== Oryza sativa Os08g0242700 – ACT domain-containing protein DS12, chloroplastic ==

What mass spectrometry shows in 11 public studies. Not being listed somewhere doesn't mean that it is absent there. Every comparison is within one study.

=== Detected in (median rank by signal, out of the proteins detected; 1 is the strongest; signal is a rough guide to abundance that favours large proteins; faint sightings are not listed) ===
leaf; #150 of 4500 (8 studies, middle half 63 to 390)
leaf (Oryza sativa with Schizotetranychus oryzae); #74 of 510 (1 study)
seedling; #440 of 4200 (1 study)
leaf (Oryza sativa with Magnaporthe oryzae); #360 of 2300 (1 study)
shoot; #1100 of 4300 (1 study)
shoot (Oryza sativa with Rhizoctonia solani); #1200 of 4300 (1 study)
anther; #1200 of 2000 (1 study)

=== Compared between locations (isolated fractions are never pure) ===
Oryza sativa; seed vs leaf: 14x lower (n=3)